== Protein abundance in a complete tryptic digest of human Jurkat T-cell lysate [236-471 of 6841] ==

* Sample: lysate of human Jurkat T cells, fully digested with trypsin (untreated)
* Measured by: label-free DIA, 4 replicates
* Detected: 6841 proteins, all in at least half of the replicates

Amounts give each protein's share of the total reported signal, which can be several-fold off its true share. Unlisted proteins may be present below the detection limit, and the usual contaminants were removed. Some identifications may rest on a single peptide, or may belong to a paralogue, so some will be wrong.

rank,gene,name,abundance (ppm)
236,HSP90B1,Endoplasmin,760
237,HSPA4,Heat shock 70 kDa protein 4,760
238,ILF2,Interleukin enhancer-binding factor 2,760
239,PSMA6,Proteasome subunit alpha type-6,760
240,TCHH,Trichohyalin,740
241,NAP1L4,Nucleosome assembly protein 1-like 4,740
242,RPL24,Large ribosomal subunit protein eL24,740
243,GNB1,Guanine nucleotide-binding protein G(I)/G(S)/G(T) subunit beta-1,730
244,NAP1L1,Nucleosome assembly protein 1-like 1,730
245,HPRT1,Hypoxanthine-guanine phosphoribosyltransferase,720
246,SSB,Lupus La protein,720
247,TPM2,Tropomyosin beta chain,720
248,PFKL,"ATP-dependent 6-phosphofructokinase, liver type",720
249,RPS21,Small ribosomal subunit protein eS21,710
250,CAND1,Cullin-associated NEDD8-dissociated protein 1,710
251,SF3B1,Splicing factor 3B subunit 1,710
252,FDPS,Farnesyl pyrophosphate synthase,710
253,ACTR3,Actin-related protein 3,700
254,CAP1,Adenylyl cyclase-associated protein 1,700
255,TARS1,"Threonine--tRNA ligase 1, cytoplasmic",700
256,UBE2I,SUMO-conjugating enzyme UBC9,690
257,NARS1,"Asparagine--tRNA ligase, cytoplasmic",690
258,RAB11B,Ras-related protein Rab-11B,690
259,HNRNPA3,Heterogeneous nuclear ribonucleoprotein A3,690
260,ACP1,Low molecular weight phosphotyrosine protein phosphatase,690
261,CSE1L,Exportin-2,690
262,RPL17,Large ribosomal subunit protein uL22,690
263,SRSF2,Serine/arginine-rich splicing factor 2,690
264,ABRACL,Costars family protein ABRACL,690
265,NACA,"Nascent polypeptide-associated complex subunit alpha, muscle-specific form",680
266,RPL36,Large ribosomal subunit protein eL36,680
267,EXOC3L2,Exocyst complex component 3-like protein 2,680
268,RPL28,Large ribosomal subunit protein eL28,680
269,RPL10,Large ribosomal subunit protein uL16,680
270,PCBP1,Poly(rC)-binding protein 1,680
271,ST13,Hsc70-interacting protein,670
272,PSME2,Proteasome activator complex subunit 2,670
273,H2BC11/H2BC17/H2BC3/…,Histone H2B type 1-J,650
274,SPTAN1,"Spectrin alpha chain, non-erythrocytic 1",650
275,U2AF2,Splicing factor U2AF 65 kDa subunit,650
276,EIF3C,Eukaryotic translation initiation factor 3 subunit C,650
277,PRDX2,Peroxiredoxin-2,640
278,G6PD,Glucose-6-phosphate 1-dehydrogenase,640
279,FKBP1A,Peptidyl-prolyl cis-trans isomerase FKBP1A,640
280,RPS5,Small ribosomal subunit protein uS7,640
281,PSMA5,Proteasome subunit alpha type-5,640
282,P4HB,Protein disulfide-isomerase,630
283,SPTBN1,"Spectrin beta chain, non-erythrocytic 1",630
284,SNRPE,Small nuclear ribonucleoprotein E,630
285,SH3BGRL3,SH3 domain-binding glutamic acid-rich-like protein 3,620
286,SF3B2,Splicing factor 3B subunit 2,620
287,EZR,Ezrin,620
288,TUFM,"Elongation factor Tu, mitochondrial",620
289,ACAT2,"Acetyl-CoA acetyltransferase, cytosolic",620
290,MCM7,DNA replication licensing factor MCM7,620
291,SNRPD1,Small nuclear ribonucleoprotein Sm D1,620
292,DHX9,ATP-dependent RNA helicase A,610
293,GMPS,GMP synthase [glutamine-hydrolyzing],610
294,SEPTIN7,Septin-7,610
295,RPS17,Small ribosomal subunit protein eS17,600
296,SUMO3,Small ubiquitin-related modifier 3,600
297,GLOD4,Glyoxalase domain-containing protein 4,600
298,LASP1,LIM and SH3 domain protein 1,600
299,PSMA2,Proteasome subunit alpha type-2,600
300,HINT1,Adenosine 5'-monophosphoramidase HINT1,600
301,HNRNPH1,Heterogeneous nuclear ribonucleoprotein H,590
302,RPLP1,Large ribosomal subunit protein P1,590
303,RPL15,Large ribosomal subunit protein eL15,590
304,TLN1,Talin-1,590
305,RPS11,Small ribosomal subunit protein uS17,580
306,GDI1,Rab GDP dissociation inhibitor alpha,580
307,FUBP1,Far upstream element-binding protein 1,580
308,HADH,"Hydroxyacyl-coenzyme A dehydrogenase, mitochondrial",570
309,RPL3,Large ribosomal subunit protein uL3,570
310,RAP1B,Ras-related protein Rap-1b,570
311,RPL23,Large ribosomal subunit protein uL14,570
312,AHSA1,Activator of 90 kDa heat shock protein ATPase homolog 1,570
313,SARS1,"Serine--tRNA ligase, cytoplasmic",570
314,PSMB1,Proteasome subunit beta type-1,570
315,RTCB,RNA-splicing ligase RtcB homolog,560
316,USP14,Ubiquitin carboxyl-terminal hydrolase 14,560
317,SH3BGRL,Adapter SH3BGRL,560
318,ACLY,ATP-citrate synthase,560
319,MCM4,DNA replication licensing factor MCM4,560
320,GOT2,"Aspartate aminotransferase, mitochondrial",560
321,MTPN,Myotrophin,560
322,ASNS,Asparagine synthetase [glutamine-hydrolyzing],550
323,RPL23A,Large ribosomal subunit protein uL23,550
324,KPNB1,Importin subunit beta-1,550
325,PRPF19,Pre-mRNA-processing factor 19,550
326,MCM5,DNA replication licensing factor MCM5,540
327,IPO5,Importin-5,540
328,PABPC1,Polyadenylate-binding protein 1,540
329,RUVBL2,RuvB-like 2,540
330,PTPA,Serine/threonine-protein phosphatase 2A activator,540
331,CAD,Multifunctional protein CAD,540
332,SND1,Staphylococcal nuclease domain-containing protein 1,530
333,GSR,"Glutathione reductase, mitochondrial",530
334,CDC42,Cell division control protein 42 homolog,530
335,SF3B3,Splicing factor 3B subunit 3,520
336,CYCS,Cytochrome c,520
337,PDIA3,Protein disulfide-isomerase A3,520
338,SLC3A2,Amino acid transporter heavy chain SLC3A2,520
339,PRPF8,Pre-mRNA-processing-splicing factor 8,520
340,ACTC1,"Actin, alpha cardiac muscle 1",520
341,PRPS2,Ribose-phosphate pyrophosphokinase 2,510
342,SRM,Spermidine synthase,510
343,DDX1,ATP-dependent RNA helicase DDX1,510
344,RPL38,Large ribosomal subunit protein eL38,510
345,FST,Follistatin,510
346,GART,Trifunctional purine biosynthetic protein adenosine-3,510
347,CDC37,Hsp90 co-chaperone Cdc37,510
348,PSMB7,Proteasome subunit beta type-7,510
349,DIAPH1,Protein diaphanous homolog 1,500
350,RPS23,Small ribosomal subunit protein uS12,500
351,UBE2N,Ubiquitin-conjugating enzyme E2 N,500
352,UBA2,SUMO-activating enzyme subunit 2,500
353,HAT1,Histone acetyltransferase type B catalytic subunit,500
354,RPS24,Small ribosomal subunit protein eS24,490
355,PRKCSH,Glucosidase 2 subunit beta,490
356,PRMT5,Protein arginine N-methyltransferase 5,490
357,RPL34,Large ribosomal subunit protein eL34,490
358,KARS1,Lysine--tRNA ligase,490
359,SNRPA1,U2 small nuclear ribonucleoprotein A',490
360,AP1S2,AP-1 complex subunit sigma-2,480
361,ACTR2,Actin-related protein 2,480
362,IARS1,"Isoleucine--tRNA ligase, cytoplasmic",480
363,SHMT2,"Serine hydroxymethyltransferase, mitochondrial",480
364,DDB1,DNA damage-binding protein 1,480
365,SFPQ,"Splicing factor, proline- and glutamine-rich",470
366,RPL5,Large ribosomal subunit protein uL18,470
367,ZPR1,Zinc finger protein ZPR1,470
368,PSMB6,Proteasome subunit beta type-6,470
369,HSPA5,Endoplasmic reticulum chaperone BiP,470
370,DDX17,Probable ATP-dependent RNA helicase DDX17,460
371,ARF1,ADP-ribosylation factor 1,460
372,DPYSL2,Dihydropyrimidinase-related protein 2,460
373,AKR7A2,Aflatoxin B1 aldehyde reductase member 2,460
374,RPS15,Small ribosomal subunit protein uS19,460
375,RPL35A,Large ribosomal subunit protein eL33,450
376,CARS1,"Cysteine--tRNA ligase, cytoplasmic",450
377,DDX6,Probable ATP-dependent RNA helicase DDX6,450
378,GANAB,Neutral alpha-glucosidase AB,450
379,PFAS,Phosphoribosylformylglycinamidine synthase,450
380,LSM8,U6 snRNA-associated Sm-like protein LSm8,440
381,APEH,Acylamino-acid-releasing enzyme,440
382,HSPA9,"Stress-70 protein, mitochondrial",440
383,XPNPEP1,Xaa-Pro aminopeptidase 1,440
384,TPM4,Tropomyosin alpha-4 chain,440
385,ANP32E,Acidic leucine-rich nuclear phosphoprotein 32 family member E,440
386,EIF4A3,Eukaryotic initiation factor 4A-III,440
387,EIF3F,Eukaryotic translation initiation factor 3 subunit F,440
388,RNASEH2C,Ribonuclease H2 subunit C,440
389,EIF2S1,Eukaryotic translation initiation factor 2 subunit 1,440
390,SAE1,SUMO-activating enzyme subunit 1,440
391,SF3A3,Splicing factor 3A subunit 3,440
392,IQGAP1,Ras GTPase-activating-like protein IQGAP1,430
393,TRIM28,Transcription intermediary factor 1-beta,430
394,VIM,Vimentin,430
395,RPS4Y1,"Small ribosomal subunit protein eS4, Y isoform 1",430
396,SF3A1,Splicing factor 3A subunit 1,430
397,DHX15,ATP-dependent RNA helicase DHX15,430
398,SRP9,Signal recognition particle 9 kDa protein,430
399,PFKP,"ATP-dependent 6-phosphofructokinase, platelet type",430
400,ARPC2,Actin-related protein 2/3 complex subunit 2,430
401,RHOA,Transforming protein RhoA,420
402,PCMT1,Protein-L-isoaspartate(D-aspartate) O-methyltransferase,420
403,ABCE1,ATP-binding cassette sub-family E member 1,420
404,ARPC5,Actin-related protein 2/3 complex subunit 5,420
405,MAT2B,Methionine adenosyltransferase 2 subunit beta,420
406,ATP5F1B,"ATP synthase F(1) complex subunit beta, mitochondrial",410
407,PSMB4,Proteasome subunit beta type-4,410
408,ANXA11,Annexin A11,410
409,LTA4H,Leukotriene A-4 hydrolase,410
410,EIF3A,Eukaryotic translation initiation factor 3 subunit A,410
411,RNF213,E3 ubiquitin-protein ligase RNF213,410
412,TMEM109,Voltage-gated monoatomic cation channel TMEM109,410
413,GLRX3,Glutaredoxin-3,410
414,YBX1,Y-box-binding protein 1,410
415,NUDT5,ADP-sugar pyrophosphatase,410
416,RPS27L,Ribosomal protein eS27-like,410
417,HSP90AB4P,Putative heat shock protein HSP 90-beta 4,410
418,PSMC1,26S proteasome regulatory subunit 4,410
419,EIF4E,Eukaryotic translation initiation factor 4E,410
420,MARS1,"Methionine--tRNA ligase, cytoplasmic",410
421,HNRNPDL,Heterogeneous nuclear ribonucleoprotein D-like,410
422,MYH14,Myosin-14,400
423,SEPTIN9,Septin-9,400
424,PPP1R7,Protein phosphatase 1 regulatory subunit 7,400
425,BLVRA,Biliverdin reductase A,400
426,BLMH,Bleomycin hydrolase,400
427,RAB5A,Ras-related protein Rab-5A,400
428,TTLL12,Tubulin--tyrosine ligase-like protein 12,400
429,KHDRBS1,"KH domain-containing, RNA-binding, signal transduction-associated protein 1",400
430,RNASEH2A,Ribonuclease H2 subunit A,400
431,SRP14,Signal recognition particle 14 kDa protein,400
432,ARHGEF1,Rho guanine nucleotide exchange factor 1,400
433,TPT1,Translationally-controlled tumor protein,400
434,AIMP1,Aminoacyl tRNA synthase complex-interacting multifunctional protein 1,400
435,AKR1B1,Aldo-keto reductase family 1 member B1,390
436,RNH1,Ribonuclease inhibitor,390
437,LRRK1,Leucine-rich repeat serine/threonine-protein kinase 1,390
438,UBE2L3,Ubiquitin-conjugating enzyme E2 L3,390
439,CNDP2,Cytosolic non-specific dipeptidase,390
440,BSG,Basigin,390
441,SNU13,NHP2-like protein 1,390
442,TXNRD1,"Thioredoxin reductase 1, cytoplasmic",390
443,RARS1,"Arginine--tRNA ligase, cytoplasmic",390
444,CALR,Calreticulin,380
445,PPP1CC,Serine/threonine-protein phosphatase PP1-gamma catalytic subunit,380
446,EPRS1,Bifunctional glutamate/proline--tRNA ligase,380
447,HSPA1L,Heat shock 70 kDa protein 1-like,380
448,TUBAL3,Tubulin alpha chain-like 3,380
449,PSMC2,26S proteasome regulatory subunit 7,380
450,EIF3M,Eukaryotic translation initiation factor 3 subunit M,380
451,DDX3X,ATP-dependent RNA helicase DDX3X,380
452,NUDT21,Cleavage and polyadenylation specificity factor subunit 5,380
453,OLA1,Obg-like ATPase 1,380
454,PFDN2,Prefoldin subunit 2,380
455,PSMC3,26S proteasome regulatory subunit 6A,380
456,UGDH,UDP-glucose 6-dehydrogenase,380
457,SLC25A5,ADP/ATP translocase 2,380
458,PGLS,6-phosphogluconolactonase,380
459,PSMB3,Proteasome subunit beta type-3,380
460,DNM2,Dynamin-2,370
461,HDGF,Hepatoma-derived growth factor,370
462,PPIH,Peptidyl-prolyl cis-trans isomerase H,370
463,ARPC1B,Actin-related protein 2/3 complex subunit 1B,370
464,CNOT1,CCR4-NOT transcription complex subunit 1,370
465,H1-4,Histone H1.4,370
466,SRI,Sorcin,370
467,SRSF1,Serine/arginine-rich splicing factor 1,360
468,BOLA2,BolA-like protein 2,360
469,DBN1,Drebrin,360
470,QARS1,Glutamine--tRNA ligase,360
471,PSMD12,26S proteasome non-ATPase regulatory subunit 12,360